== Bordetella pertussis rpoD (RNA polymerase sigma factor RpoD) ==

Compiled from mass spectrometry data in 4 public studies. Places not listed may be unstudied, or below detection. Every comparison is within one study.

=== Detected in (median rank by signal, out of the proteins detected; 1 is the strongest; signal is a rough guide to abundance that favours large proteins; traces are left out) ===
cultured cells | rank 230 of 1500 (4 studies, 54 to 780)

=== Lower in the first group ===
hfq deletion vs wild type, both in iron-replete medium [Bordetella pertussis Tohama I cultured in Steiner-Scholte medium]: 2.7-fold (n=4)
iron-depleted vs iron-replete medium, wild type [Bordetella pertussis Tohama I cultured in Steiner-Scholte medium]: 2.3-fold (n=4)
JN1 rplN 5'-UTR mutant vs wild type [Bordetella pertussis Tohama I bacterial cells grown in Stainer-Scholte medium]: 2.4-fold (n=3)